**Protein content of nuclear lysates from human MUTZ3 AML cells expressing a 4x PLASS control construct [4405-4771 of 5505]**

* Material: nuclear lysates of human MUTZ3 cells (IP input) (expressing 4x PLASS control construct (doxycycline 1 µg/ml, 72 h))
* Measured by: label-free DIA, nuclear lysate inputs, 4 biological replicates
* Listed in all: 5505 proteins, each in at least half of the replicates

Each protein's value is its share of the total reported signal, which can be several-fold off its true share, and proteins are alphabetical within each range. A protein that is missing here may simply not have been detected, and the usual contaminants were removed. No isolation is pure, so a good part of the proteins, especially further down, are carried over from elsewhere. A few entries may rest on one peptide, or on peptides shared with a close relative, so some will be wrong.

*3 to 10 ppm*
Symbol	Accession	Protein
ABCF2	Q9UG63	ATP-binding cassette sub-family F member 2
ABCG4	Q9H172	ATP-binding cassette sub-family G member 4
ABL2	P42684	Tyrosine-protein kinase ABL2
ACSF2	Q96CM8	Medium-chain acyl-CoA ligase ACSF2, mitochondrial
ADISSP	Q9GZN8	Adipose-secreted signaling protein
ADSS2	P30520	Adenylosuccinate synthetase isozyme 2
AGTPBP1	Q9UPW5	Cytosolic carboxypeptidase 1
AIDA	Q96BJ3	Axin interactor, dorsalization-associated protein
AIRIM	Q9NX04	AFG2-interacting ribosome maturation factor
AKAP1	Q92667	A-kinase anchor protein 1, mitochondrial
AKAP8L	Q9ULX6	A-kinase anchor protein 8-like
ALDH16A1	Q8IZ83	Aldehyde dehydrogenase family 16 member A1
ALG3	Q92685	Dol-P-Man:Man(5)GlcNAc(2)-PP-Dol alpha-1,3-mannosyltransferase
ALKBH3	Q96Q83	Alpha-ketoglutarate-dependent dioxygenase alkB homolog 3
AMMECR1L	Q6DCA0	AMMECR1-like protein
ANGPT1	Q15389	Angiopoietin-1
ANKLE2	Q86XL3	Ankyrin repeat and LEM domain-containing protein 2
ANKRD44	Q8N8A2	Serine/threonine-protein phosphatase 6 regulatory ankyrin repeat subunit B
AP4M1	O00189	AP-4 complex subunit mu-1
APOBR	Q0VD83	Apolipoprotein B receptor
ARAP3	Q8WWN8	Arf-GAP with Rho-GAP domain, ANK repeat and PH domain-containing protein 3
ARHGAP27	Q6ZUM4	Rho GTPase-activating protein 27
ARID5B	Q14865	AT-rich interactive domain-containing protein 5B
ARL2	P36404	ADP-ribosylation factor-like protein 2
ARMC8	Q8IUR7	Armadillo repeat-containing protein 8
ARSB	P15848	Arylsulfatase B
ASPSCR1	Q9BZE9	Tether containing UBX domain for GLUT4
ATP1B1	P05026	Sodium/potassium-transporting ATPase subunit beta-1
ATP2B4	P23634	Plasma membrane calcium-transporting ATPase 4
ATP2C1	P98194	Calcium-transporting ATPase type 2C member 1
ATXN2	A0A2R8Y5A6	Isoform of Q99700, Ataxin-2
B3GALT6	Q96L58	Beta-1,3-galactosyltransferase 6
BAG3	O95817	BAG family molecular chaperone regulator 3
BET1L	Q9NYM9	BET1-like protein
BICRAL	Q6AI39	BRD4-interacting chromatin-remodeling complex-associated protein-like
BLNK	Q8WV28	B-cell linker protein
BNIP1	Q12981	Vesicle transport protein SEC20
BPHL	Q86WA6	Serine hydrolase BPHL
C11orf68	Q9H3H3	UPF0696 protein C11orf68
C14orf93	Q9H972	Uncharacterized protein C14orf93
CAD	P27708	Multifunctional protein CAD
CARMIL2	Q6F5E8	Capping protein, Arp2/3 and myosin-I linker protein 2
CASP6	P55212	Caspase-6
CAVIN1	Q6NZI2	Caveolae-associated protein 1
CBFA2T2	O43439	Protein CBFA2T2
CCDC22	O60826	Coiled-coil domain-containing protein 22
CCDC59	Q9P031	Thyroid transcription factor 1-associated protein 26
CCNQ	Q8N1B3	Cyclin-Q
CD164	Q04900	Sialomucin core protein 24
CD300A	Q9UGN4	CMRF35-like molecule 8
CD59	P13987	CD59 glycoprotein
CD81	P60033	CD81 antigen
CD82	P27701	CD82 antigen
CD84	Q9UIB8	SLAM family member 5
CDC123	O75794	Translation initiation factor eIF2 assembly protein
CDH5	P33151	Cadherin-5
CDK10	Q15131	Cyclin-dependent kinase 10
CDK5RAP2	Q96SN8	CDK5 regulatory subunit-associated protein 2
CDKN2C	P42773	Cyclin-dependent kinase 4 inhibitor C
CENATAC	Q86UT8	Centrosomal AT-AC splicing factor
CENPC	Q03188	Centromere protein C
CENPX	A8MT69	Centromere protein X
CEP43	O95684	Centrosomal protein 43
CERS6	Q6ZMG9	Ceramide synthase 6
CFAP74	Q9C0B2	Cilia- and flagella-associated protein 74
CFAP92	A0A2R8YFM9	Isoform of Q9ULG3, Uncharacterized protein CFAP92
CHIC2	Q9UKJ5	Cysteine-rich hydrophobic domain-containing protein 2
CHMP3	Q9Y3E7	Charged multivesicular body protein 3
CHMP4A	Q9BY43	Charged multivesicular body protein 4a
CIT	O14578	Citron Rho-interacting kinase
CNIH4	Q9P003	Protein cornichon homolog 4
COP1	Q8NHY2	E3 ubiquitin-protein ligase COP1
COX19	Q49B96	Cytochrome c oxidase assembly protein COX19
COX6A1	P12074	Cytochrome c oxidase subunit 6A1, mitochondrial
CRLF3	Q8IUI8	Cytokine receptor-like factor 3
CSNK1G1	Q9HCP0	Casein kinase I isoform gamma-1
CST3	P01034	Cystatin-C
CTTNBP2	Q8WZ74	Cortactin-binding protein 2
CYB561D2	O14569	Transmembrane reductase CYB561D2
CYBA	P13498	Cytochrome b-245 light chain
CYRIA	Q9H0Q0	CYFIP-related Rac1 interactor A
CYTL1	Q9NRR1	Cytokine-like protein 1
DCTPP1	Q9H773	dCTP pyrophosphatase 1
DDX28	Q9NUL7	Probable ATP-dependent RNA helicase DDX28
DDX59	Q5T1V6	Probable ATP-dependent RNA helicase DDX59
DEGS1	O15121	Sphingolipid delta(4)-desaturase DES1
DHX57	Q6P158	Putative ATP-dependent RNA helicase DHX57
DIS3L2	Q8IYB7	DIS3-like exonuclease 2
DLG1	A0A0C4DFT3	Isoform of Q12959, Disks large homolog 1
DNAJC13	O75165	DnaJ homolog subfamily C member 13
DNAJC30	Q96LL9	DnaJ homolog subfamily C member 30, mitochondrial
DNPH1	O43598	5-hydroxymethyl-dUMP N-hydrolase
DPP7	Q9UHL4	Dipeptidyl peptidase 2
DPY19L1	A0A1B0GW05	Isoform of Q2PZI1, Probable C-mannosyltransferase DPY19L1
DUS3L	Q96G46	tRNA-dihydrouridine(47) synthase [NAD(P)(+)]-like
ECI1	P42126	Enoyl-CoA delta isomerase 1, mitochondrial
EIF2AK4	Q9P2K8	eIF-2-alpha kinase GCN2
ELOVL5	Q9NYP7	Very long chain fatty acid elongase 5
ELOVL7	A1L3X0	Very long chain fatty acid elongase 7
ELP3	Q9H9T3	Elongator complex protein 3
ENOPH1	Q9UHY7	Enolase-phosphatase E1
EPHB3	P54753	Ephrin type-B receptor 3
EPHX1	P07099	Epoxide hydrolase 1
ERAP1	Q9NZ08	Endoplasmic reticulum aminopeptidase 1
ERLEC1	Q96DZ1	Endoplasmic reticulum lectin 1
ESAM	Q96AP7	Endothelial cell-selective adhesion molecule
ESCO2	Q56NI9	N-acetyltransferase ESCO2
ESS2	Q96DF8	Splicing factor ESS-2 homolog
EZH1	Q92800	Histone-lysine N-methyltransferase EZH1
F13A1	P00488	Coagulation factor XIII A chain
F8W031	F8W031	readthrough, DUF3456 domain-containing protein
FAM120C	Q9NX05	Constitutive coactivator of PPAR-gamma-like protein 2
FAM204A	Q9H8W3	Protein FAM204A
FAM234A	Q9H0X4	Protein FAM234A
FAM241A	Q8N8J7	Uncharacterized protein FAM241A
FARS2	O95363	Phenylalanine--tRNA ligase, mitochondrial
FASN	P49327	Fatty acid synthase
FASTKD1	Q53R41	FAST kinase domain-containing protein 1, mitochondrial
FBXL12	Q9NXK8	F-box/LRR-repeat protein 12
FCF1	Q9Y324	rRNA-processing protein FCF1 homolog
FHIP2B	Q86V87	FHF complex subunit HOOK-interacting protein 2B
FLYWCH1	Q4VC44	FLYWCH-type zinc finger-containing protein 1
FMR1	Q06787	Fragile X messenger ribonucleoprotein 1
FOCAD	Q5VW36	Focadhesin
FOXC1	Q12948	Forkhead box protein C1
FXR2	P51116	RNA-binding protein FXR2
GALK1	P51570	Galactokinase
GATA1	P15976	Erythroid transcription factor
GBA1	P04062	Lysosomal acid glucosylceramidase
GCAT	O75600	2-amino-3-ketobutyrate coenzyme A ligase, mitochondrial
GDE1	Q9NZC3	Glycerophosphodiester phosphodiesterase 1
GDI1	P31150	Rab GDP dissociation inhibitor alpha
GEN1	Q17RS7	Flap endonuclease GEN homolog 1
GET4	Q7L5D6	Golgi to ER traffic protein 4 homolog
GGA2	Q9UJY4	ADP-ribosylation factor-binding protein GGA2
GLTP	Q9NZD2	Glycolipid transfer protein
GM2A	P17900	Ganglioside GM2 activator
GNG7	O60262	Guanine nucleotide-binding protein G(I)/G(S)/G(O) subunit gamma-7
GNPDA1	P46926	Glucosamine-6-phosphate deaminase 1
GOT1	P17174	Aspartate aminotransferase, cytoplasmic
GPAT3	Q53EU6	Glycerol-3-phosphate acyltransferase 3
GTF2H5	Q6ZYL4	General transcription factor IIH subunit 5
GUSB	P08236	Beta-glucuronidase
HLA-DPA1	P20036	HLA class II histocompatibility antigen, DP alpha 1 chain
HMCN1	Q96RW7	Hemicentin-1
HMMR	O75330	Hyaluronan mediated motility receptor
HRAS	P01112	GTPase HRas
HSDL1	Q3SXM5	Inactive hydroxysteroid dehydrogenase-like protein 1
HSH2D	Q96JZ2	Hematopoietic SH2 domain-containing protein
HSPA13	P48723	Heat shock 70 kDa protein 13
HSPA7	P48741	Putative heat shock 70 kDa protein 7
HVCN1	Q96D96	Voltage-gated hydrogen channel 1
IDE	P14735	Insulin-degrading enzyme
IDH1	O75874	Isocitrate dehydrogenase [NADP] cytoplasmic
IER3IP1	Q9Y5U9	Immediate early response 3-interacting protein 1
IKBKB	O14920	Inhibitor of nuclear factor kappa-B kinase subunit beta
IL4I1	Q96RQ9	L-amino-acid oxidase
IMMP2L	Q96T52	Mitochondrial inner membrane protease subunit 2
INCENP	Q9NQS7	Inner centromere protein
IPO11	Q9UI26	Importin-11
ITPRID2	P28290	Protein ITPRID2
JAML	Q86YT9	Junctional adhesion molecule-like
KDELR2	P33947	ER lumen protein-retaining receptor 2
KDM5B	Q9UGL1	Lysine-specific demethylase 5B
KDSR	Q06136	3-ketodihydrosphingosine reductase
KIAA1586	Q9HCI6	E3 SUMO-protein ligase KIAA1586
KIF18B	Q86Y91	Kinesin-like protein KIF18B
KIF5B	P33176	Kinesin-1 heavy chain
KMT2E	Q8IZD2	Inactive histone-lysine N-methyltransferase 2E
KNL1	Q8NG31	Outer kinetochore KNL1 complex subunit KNL1
LAIR1	A0A0G2JLV7	Isoform of Q6GTX8, Leukocyte-associated immunoglobulin-like receptor 1
LAMTOR1	Q6IAA8	Ragulator complex protein LAMTOR1
LAMTOR3	Q9UHA4	Ragulator complex protein LAMTOR3
LIPA	P38571	Lysosomal acid lipase/cholesteryl ester hydrolase
LPCAT4	Q643R3	Lysophospholipid acyltransferase LPCAT4
LPXN	O60711	Leupaxin
LRIF1	Q5T3J3	Ligand-dependent nuclear receptor-interacting factor 1
LRRC8C	Q8TDW0	Volume-regulated anion channel subunit LRRC8C
LTV1	Q96GA3	Protein LTV1 homolog
LYPLA2	O95372	Acyl-protein thioesterase 2
LZTFL1	Q9NQ48	Leucine zipper transcription factor-like protein 1
MACROH2A2	Q9P0M6	Core histone macro-H2A.2
MALSU1	Q96EH3	Mitochondrial assembly of ribosomal large subunit protein 1
MAP3K7	O43318	Mitogen-activated protein kinase kinase kinase 7
MAP4K3	Q8IVH8	Mitogen-activated protein kinase kinase kinase kinase 3
MARS1	P56192	Methionine--tRNA ligase, cytoplasmic
MEIS2	O14770	Homeobox protein Meis2
MFN1	Q8IWA4	Mitofusin-1
MICALL1	Q8N3F8	MICAL-like protein 1
MIEF1	L0R8F8	Mitochondrial ribosome and complex I assembly factor AltMIEF1
MIS12	Q9H081	Protein MIS12 homolog
MLF2	Q15773	Myeloid leukemia factor 2
MLLT6	P55198	Protein AF-17
MNDA	P41218	Myeloid cell nuclear differentiation antigen
MRS2	Q9HD23	Magnesium transporter MRS2 homolog, mitochondrial
MSANTD7	A0A1W2PQ72	Myb/SANT-like DNA-binding domain-containing protein 7
MT-CO3	P00414	Cytochrome c oxidase subunit 3
MT-CYB	P00156	Cytochrome b
MTERF4	Q7Z6M4	Transcription termination factor 4, mitochondrial
MTNAP1	Q9BSJ5	Mitochondrial nucleoid-associated protein 1
MYCN	P04198	N-myc proto-oncogene protein
N4BP2L2	Q92802	NEDD4-binding protein 2-like 2
NANS	Q9NR45	N-acetylneuraminate-9-phosphate synthase
NAPG	Q99747	Gamma-soluble NSF attachment protein
NAXE	Q8NCW5	NAD(P)H-hydrate epimerase
NBAS	A2RRP1	NBAS subunit of NRZ tethering complex
NDNF	D6R972	Isoform of Q8TB73, Protein NDNF
NHLRC2	Q8NBF2	NHL repeat-containing protein 2
NLRC3	Q7RTR2	NLR family CARD domain-containing protein 3
NME2P1	O60361	Putative nucleoside diphosphate kinase
NOA1	Q8NC60	Nitric oxide-associated protein 1
NOB1	Q9ULX3	RNA-binding protein NOB1
NOMO1	Q15155	BOS complex subunit NOMO1
NR3C1	P04150	Glucocorticoid receptor
NRIP1	P48552	Nuclear receptor-interacting protein 1
NSD1	Q96L73	Histone-lysine N-methyltransferase, H3 lysine-36 specific
OGFR	Q9NZT2	Opioid growth factor receptor
P4HA1	P13674	Prolyl 4-hydroxylase subunit alpha-1
PARP10	Q53GL7	Protein mono-ADP-ribosyltransferase PARP10
PCBD1	P61457	Pterin-4-alpha-carbinolamine dehydratase
PCGF3	Q3KNV8	Polycomb group RING finger protein 3
PCGF5	Q86SE9	Polycomb group RING finger protein 5
PDF	Q9HBH1	Peptide deformylase, mitochondrial
PFDN4	Q9NQP4	Prefoldin subunit 4
PGM5	Q15124	Phosphoglucomutase-like protein 5
PIK3R2	O00459	Phosphatidylinositol 3-kinase regulatory subunit beta
PINX1	Q96BK5	PIN2/TERF1-interacting telomerase inhibitor 1
PISD	Q9UG56	Phosphatidylserine decarboxylase proenzyme, mitochondrial
POFUT1	Q9H488	GDP-fucose protein O-fucosyltransferase 1
POGLUT3	Q7Z4H8	Protein O-glucosyltransferase 3
POLR2M	P0CAP2	DNA-directed RNA polymerase II subunit GRINL1A
POLR3E	Q9NVU0	DNA-directed RNA polymerase III subunit RPC5
POM121C	A8CG34	Nuclear envelope pore membrane protein POM 121C
PPCS	Q9HAB8	Phosphopantothenate--cysteine ligase
PPP1R2	P41236	Protein phosphatase inhibitor 2
PRDM15	P57071	PR domain zinc finger protein 15
PRKCQ	Q04759	Protein kinase C theta type
PRKG2	Q13237	cGMP-dependent protein kinase 2
PSD3	Q9NYI0	PH and SEC7 domain-containing protein 3
PSMB5	P28074	Proteasome subunit beta type-5
PSMF1	Q92530	Proteasome inhibitor PI31 subunit
PTK2	Q05397	Focal adhesion kinase 1
PTK7	Q13308	Inactive tyrosine-protein kinase 7
PTP4A3	O75365	Protein tyrosine phosphatase type IVA 3
PTPN14	Q15678	Tyrosine-protein phosphatase non-receptor type 14
PTPRCAP	Q14761	Protein tyrosine phosphatase receptor type C-associated protein
PVR	P15151	Poliovirus receptor
PWWP2B	Q6NUJ5	PWWP domain-containing protein 2B
PXMP2	Q9NR77	Peroxisomal membrane protein 2
QTRT1	Q9BXR0	Queuine tRNA-ribosyltransferase catalytic subunit 1
RAB31	Q13636	Ras-related protein Rab-31
RAB32	Q13637	Ras-related protein Rab-32
RAB33B	Q9H082	Ras-related protein Rab-33B
RAD51C	O43502	DNA repair protein RAD51 homolog 3
RAI1	Q7Z5J4	Retinoic acid-induced protein 1
RALBP1	Q15311	RalA-binding protein 1
RANBP3	Q9H6Z4	Ran-binding protein 3
RARS2	Q5T160	Probable arginine--tRNA ligase, mitochondrial
RBM48	Q5RL73	RNA-binding protein 48
RBMS1	P29558	RNA-binding motif, single-stranded-interacting protein 1
REEP5	Q00765	Receptor expression-enhancing protein 5
RIGI	O95786	Antiviral innate immune response receptor RIG-I
RMDN2	Q96LZ7	Regulator of microtubule dynamics protein 2
RNASET2	O00584	Ribonuclease T2
RPL39/RPL39P5	P62891	Large ribosomal subunit protein eL39
RPUSD2	Q8IZ73	Pseudouridylate synthase RPUSD2
S100A8	P05109	Protein S100-A8
SCAMP3	O14828	Secretory carrier-associated membrane protein 3
SCRN1	Q12765	Secernin-1
SCYL2	Q6P3W7	SCY1-like protein 2
SEC11C	Q9BY50	Signal peptidase complex catalytic subunit SEC11C
SENP2	Q9HC62	Sentrin-specific protease 2
SENP7	Q9BQF6	Sentrin-specific protease 7
SETD1B	Q9UPS6	Histone-lysine N-methyltransferase SETD1B
SETDB2	Q96T68	Histone-lysine N-methyltransferase SETDB2
SH3GLB2	Q9NR46	Endophilin-B2
SHFL	Q9NUL5	Shiftless antiviral inhibitor of ribosomal frameshifting protein
SLC25A30	Q5SVS4	Kidney mitochondrial carrier protein 1
SLC27A1	Q6PCB7	Long-chain fatty acid transport protein 1
SLC27A4	Q6P1M0	Long-chain fatty acid transport protein 4
SLC30A7	Q8NEW0	Zinc transporter 7
SLC7A1	P30825	High affinity cationic amino acid transporter 1
SMAGP	Q0VAQ4	Small cell adhesion glycoprotein
SMC1B	Q8NDV3	Structural maintenance of chromosomes protein 1B
SMG8	Q8ND04	Nonsense-mediated mRNA decay factor SMG8
SMIM11	P58511	Small integral membrane protein 11
SMS	P52788	Spermine synthase
SMURF2	Q9HAU4	E3 ubiquitin-protein ligase SMURF2
SNAI3	Q3KNW1	Zinc finger protein SNAI3
SNRNP25	Q9BV90	U11/U12 small nuclear ribonucleoprotein 25 kDa protein
SOAT1	P35610	Sterol O-acyltransferase 1
SORBS1	Q9BX66	Sorbin and SH3 domain-containing protein 1
SOX12	O15370	Transcription factor SOX-12
SPATS2	Q86XZ4	Spermatogenesis-associated serine-rich protein 2
SPTB	P11277	Spectrin beta chain, erythrocytic
SS18L1	O75177	Calcium-responsive transactivator
STRN3	Q13033	Striatin-3
STXBP6	Q8NFX7	Syntaxin-binding protein 6
SVIP	Q8NHG7	Small VCP/p97-interacting protein
TAF1B	Q53T94	TATA box-binding protein-associated factor RNA polymerase I subunit B
TATDN1	Q6P1N9	Deoxyribonuclease TATDN1
TATDN2	Q93075	3'-5' RNA nuclease TATDN2
TBCC	Q15814	Tubulin-specific chaperone C
TBCE	Q15813	Tubulin-specific chaperone E
TCEAL4	Q96EI5	Transcription elongation factor A protein-like 4
TCF25	Q9BQ70	Ribosome quality control complex subunit TCF25
TDP2	O95551	Tyrosyl-DNA phosphodiesterase 2
TFG	A0A6Q8PF40	Isoform of Q92734, Protein TFG
THAP4	Q8WY91	Peroxynitrite isomerase THAP4
THBS1	P07996	Thrombospondin-1
TJP2	Q9UDY2	Tight junction protein 2
TM9SF1	O15321	Transmembrane 9 superfamily member 1
TMEM14C	Q9P0S9	Transmembrane protein 14C
TMEM161A	Q9NX61	Transmembrane protein 161A
TMEM245	Q9H330	Transmembrane protein 245
TMTC3	Q6ZXV5	Protein O-mannosyl-transferase TMTC3
TNFAIP2	Q03169	Tumor necrosis factor alpha-induced protein 2
TONSL	Q96HA7	Tonsoku-like protein
TOR1AIP2	Q8NFQ8	Torsin-1A-interacting protein 2
TP53	P04637	Cellular tumor antigen p53
TP53RK	Q96S44	EKC/KEOPS complex subunit TP53RK
TPP2	P29144	Tripeptidyl-peptidase 2
TRAF2	Q12933	TNF receptor-associated factor 2
TRAPPC10	P48553	Trafficking protein particle complex subunit 10
TRIM27	P14373	Zinc finger protein RFP
TRIO	O75962	Triple functional domain protein
TRIP6	Q15654	Thyroid receptor-interacting protein 6
TRPC7/TRPC6	Q9HCX4	Short transient receptor potential channel 7
TSR2	Q969E8	Pre-rRNA-processing protein TSR2 homolog
TTC21B	Q7Z4L5	Tetratricopeptide repeat protein 21B
TUT7	Q5VYS8	Terminal uridylyltransferase 7
TYK2	P29597	Non-receptor tyrosine-protein kinase TYK2
UBA6	A0AVT1	Ubiquitin-like modifier-activating enzyme 6
UBE4A	Q14139	Ubiquitin conjugation factor E4 A
UNC119B	A6NIH7	Protein unc-119 homolog B
UNC93B1	Q9H1C4	Protein unc-93 homolog B1
UQCC4	Q4G0I0	Ubiquinol-cytochrome c reductase complex assembly factor 4
UQCRHL/UQCRH	A0A096LP55	Cytochrome b-c1 complex subunit 6-like, mitochondrial
USO1	O60763	General vesicular transport factor p115
USP12	O75317	Ubiquitin carboxyl-terminal hydrolase 12
USP13	Q92995	Ubiquitin carboxyl-terminal hydrolase 13
USP19	O94966	Ubiquitin carboxyl-terminal hydrolase 19
USP24	Q9UPU5	Ubiquitin carboxyl-terminal hydrolase 24
UTP23	Q9BRU9	rRNA-processing protein UTP23 homolog
UXT	Q9UBK9	Protein UXT
VCPIP1	Q96JH7	Deubiquitinating protein VCPIP1
VKORC1	Q9BQB6	Vitamin K epoxide reductase complex subunit 1
VPS13B	Q7Z7G8	Intermembrane lipid transfer protein VPS13B
VPS53	Q5VIR6	Vacuolar protein sorting-associated protein 53 homolog
VSIG4	Q9Y279	V-set and immunoglobulin domain-containing protein 4
WARS1	P23381	Tryptophan--tRNA ligase, cytoplasmic
WDR20	Q8TBZ3	WD repeat-containing protein 20
WDR26	Q9H7D7	WD repeat-containing protein 26
WDR45B	Q5MNZ6	WD repeat domain phosphoinositide-interacting protein 3
WDR76	Q9H967	WD repeat-containing protein 76
XPO6	Q96QU8	Exportin-6
XPOT	O43592	Exportin-T
YES1	P07947	Tyrosine-protein kinase Yes
ZBTB34	Q8NCN2	Zinc finger and BTB domain-containing protein 34
ZBTB8A	Q96BR9	Zinc finger and BTB domain-containing protein 8A
ZFYVE21	Q9BQ24	Zinc finger FYVE domain-containing protein 21
ZHX3	Q9H4I2	Zinc fingers and homeoboxes protein 3
ZNF276	Q8N554	Zinc finger protein 276
ZNF280D/ZNF280C	Q6N043	Zinc finger protein 280D
ZNF395	Q9H8N7	Zinc finger protein 395
ZNF646	O15015	Zinc finger protein 646
ZNHIT6	Q9NWK9	Box C/D snoRNA protein 1